**Yipf6 – Protein YIPF6, Mus musculus**

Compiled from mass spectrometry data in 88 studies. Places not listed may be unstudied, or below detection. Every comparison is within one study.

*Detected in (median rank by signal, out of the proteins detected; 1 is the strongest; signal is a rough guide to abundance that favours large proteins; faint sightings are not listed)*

• pancreatic cancer cells  no. 800 of 7100 (1 study)
• pancreas  no. 1700 of 7000 (3 studies, 280 to 2500)
• Hepa 1-6 cells  no. 1600 of 4500 (1 study)
• MII oocytes  no. 1800 of 5200 (2 studies, 1500 to 2000)
• late 2-cell embryo  no. 1900 of 5200 (2 studies, 1800 to 1900)
• late 1-cell embryo  no. 1900 of 5200 (2 studies)
• colon epithelial cells  no. 1800 of 3900 (2 studies, 1400 to 2100)
• large intestine  no. 2400 of 7300 (1 study)
• intestinal epithelial cells  no. 2500 of 7300 (1 study)
• colon  no. 2500 of 7500 (5 studies, 2000 to 4400)
• Paneth cells (Mus musculus with Salmonella enterica)  no. 2100 of 4600 (1 study)
• Paneth cells  no. 2200 of 4600 (1 study)
• liver-recruited macrophages  no. 2200 of 4600 (1 study)
• pancreatic islets  no. 2700 of 5900 (5 studies, 1700 to 3600)
• microglia  no. 3300 of 7400 (3 studies, 2900 to 3800)
• podocytes  no. 2300 of 3500 (1 study)
• brown adipose tissue  no. 3400 of 7900 (1 study)
• cerebral cortex  no. 3400 of 7100 (2 studies, 3000 to 3800)
• proximal colon  no. 3100 of 5900 (1 study)
• glomerular endothelial cells  no. 2500 of 4000 (1 study)
• oocytes  no. 2500 of 3700 (3 studies, 1600 to 3900)
• spinal cord macrophages  no. 3800 of 8400 (1 study)
• stomach  no. 3600 of 7400 (2 studies, 2500 to 4700)
• cerebellum  no. 3300 of 6000 (1 study)
• visceral adipose tissue  no. 4000 of 8700 (1 study)
• kidney tubules  no. 3400 of 6100 (2 studies, 3100 to 3700)
• quadriceps muscle  no. 2800 of 4000 (1 study)
• lung  no. 3700 of 7000 (5 studies, 2600 to 5200)
• intestine  no. 4000 of 8000 (1 study)
• bone marrow-derived macrophages  no. 3600 of 6600 (2 studies, 3300 to 3900)
• primary neurons  no. 4300 of 9200 (1 study)
• hippocampus  no. 3800 of 6900 (2 studies, 3700 to 3900)
• cultured microglia  no. 3800 of 7000 (1 study)
• distal colon  no. 3600 of 6000 (1 study)
• BV-2 cells  no. 4000 of 7100 (2 studies, 3900 to 4100)
• hypothalamus  no. 3600 of 6000 (1 study)
• lung tumor  no. 3500 of 5500 (1 study)
• liver  no. 4100 of 7600 (10 studies, middle half 3400 to 5000)
• subcutaneous adipose tissue  no. 4400 of 8700 (1 study)
• gonadal white adipocytes  no. 4200 of 7600 (1 study)
• MIN6 cells  no. 4500 of 8300 (1 study)
• splenic red pulp macrophages  no. 4000 of 6400 (1 study)
• kidney  no. 4200 of 7300 (4 studies, 3300 to 7100)
• hepatoma cells  no. 4600 of 8600 (1 study)
• embryonic fibroblasts  no. 5000 of 8800 (3 studies, 3000 to 6000)
• cortical neurons  no. 4200 of 6000 (1 study)
• hematopoietic progenitor cells  no. 4400 of 6600 (1 study)
• IMG microglial cells  no. 4700 of 7300 (1 study)
• MH22a cells  no. 4400 of 6300 (1 study)
• glomeruli  no. 5600 of 9700 (1 study)
• brain  no. 5300 of 8300 (3 studies, 4700 to 7000)
• hippocampal neurons  no. 5200 of 8000 (1 study)
• retina  no. 5200 of 7500 (2 studies, 4900 to 5400)

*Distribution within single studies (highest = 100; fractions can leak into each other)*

• late 2-cell embryo 100, late 1-cell embryo 97, 4-cell embryo 94, MII oocytes 81, down to blastocyst 37
• stomach 100, large intestine 90, lung 87, brain 41, down to spleen 26

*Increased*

• CD19+ B cells sorted from lymph nodes of adult C57BL/6 mice | LPS and IL-4 (24 h) vs naive | 7.6x (n=3)
• B cells purified from lymph nodes of adult C57BL/6 mice | anti-CD40 (40 h) vs naive | quantified only in CD40 (n=3)
• B cells purified from lymph nodes of adult C57BL/6 mice | anti-CD40 + IL-4 (40 h) vs naive | quantified only in CD40 + IL-4 (n=3)
• membrane fraction of bone marrow cells from INR leukemic mice co-cultured with bone marrow endothelial cells | Compound 27 Elovl1 inhibitor (7 days) vs vehicle | 1.9x (n=3)
• primary CD4+ T cells from mice transduced with an empty vector | CD3/CD28 activation for 24 h vs non-stimulated, empty vector | 1.8x (n=4)
• primary CD4+ T cells from mice transduced with an empty vector | CD3/CD28 activation for 48 h vs non-stimulated, empty vector | 2.1x (n=4)
• EpCAM+ colonic epithelial cells sorted from distal colon of C57BL/6 mice | wild-type C. rodentium-attached cells (6 dpi) vs uninfected | 1.5x (n=3)
• mouse embryonic stem cell-derived gastruloids | 96 h vs 0 h | quantified only in 96 h (n=3)
• cultured primary mouse mast cells | IL-4 vs untreated | 2x (n=4)
• cultured primary mouse mast cells | IgE and IL-4 vs untreated | 2x (n=4)
• cultured primary mouse mast cells | IL-4 and IL-33 vs untreated | 2.2x (n=4)
• cultured primary mouse mast cells | IgE, IL-4 and IL-33 vs untreated | 2.6x (n=4)
• oocytes isolated from mouse ovaries | postnatal day 15 vs day 10 | 2.3x (n=6)
• sorted male germ cells from mouse testis | zygotene vs leptotene spermatocytes | 1.7x (n=3)

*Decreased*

• splenic follicular B cells from mice, sorted and activated in culture with anti-IgM and IL-4 for 24 h | Myc knockout vs control | 2.4x (n=3)
• C2C12 mouse myotubes | T-cadherin siRNA vs control siRNA | 1.6x (n=4)
• mouse embryonic fibroblasts and early iPSC colonies during reprogramming with Yamanaka factors | day 3 vs day 0 of reprogramming, CYLD-deficient | 1.8x (n=3)
• distant normal liver tissue of mice with hepatocellular carcinoma | HCC recurrence vs no recurrence | 2x (n=7)
• allograft tumors of mouse melanoma cells grown in C57BL/6 mice | Ndufs4 knockout vs non-targeting control | 1.4x (n=4)
• primary hepatocytes isolated from liver of adult male C57BL/6NTac mice and 2D-cultured vs liver of adult male C57BL/6NTac mice | 24 h 2D culture of primary hepatocytes vs whole liver | 2.4x (n=8)
• right ventricle of mice | Pkp2 conditional knockout vs control | 1.4x (n=5)
• sciatic nerve of C57BL/6J mice | 14-week-old vs 4-week-old females | 3.5x (n=3)

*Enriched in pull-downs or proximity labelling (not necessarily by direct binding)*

• biotin-phenol proximity-labeled streptavidin pull-downs from AAV-infected primary mouse cortical neurons | APEX2-CDK3 proximity labeling vs control AAV | 3.8x (n=3)
• biotinylated proteins captured from hippocampal CA1 pyramidal neurons of mice | PSD95 intrabody-TurboID vs control TurboID | 2.5x (n=4)

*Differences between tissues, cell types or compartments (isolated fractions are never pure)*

• Mus musculus | mesangial cells vs endothelial cells | 1.9x lower (n=5)
• Mus musculus | pDC vs cDC2 | 2.6x higher (n=4)

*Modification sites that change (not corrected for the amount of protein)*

• S24 and/or S27 phosphorylation (Q8BR70): mouse embryonic stem cells (E14TG2a) differentiated towards epiblast-like cells | 72 h of epiblast-like cell induction vs untreated | 3.3x lower (n=4)
• S7 phosphorylation (Q8BR70): mouse 3T3-L1 adipocytes differentiated in culture | dexamethasone vs untreated, both unstimulated | 1.9x lower (n=4)
• S7 phosphorylation (Q8BR70): mouse Ba/F3 pro-B cells expressing JAK2 | JAK2 V617F vs wild-type JAK2, both untreated | 2.1x higher (n=4)
• S7 phosphorylation (Q8BR70): mouse Ba/F3 pro-B cells expressing JAK2 | EPO vs untreated, wild-type JAK2 | 1.6x lower (n=4)